**Zea mays LOC100193813 – Nuclear transport factor 2 (NTF2) family protein with RNA binding (RRM-RBD-RNP motifs) domain**

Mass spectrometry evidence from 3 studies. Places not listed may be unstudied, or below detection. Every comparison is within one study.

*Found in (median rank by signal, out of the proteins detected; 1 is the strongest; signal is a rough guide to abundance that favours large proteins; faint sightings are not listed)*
- root: no. 1200 of 2200 (3 studies, 600 to 1400)
- leaf: no. 1000 of 1500 (1 study)

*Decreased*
- leaves of popcorn maize seedlings of the osmotic-sensitive inbred line 1877-3; PEG osmotic stress vs control in sensitive line: 1.8× (n=3)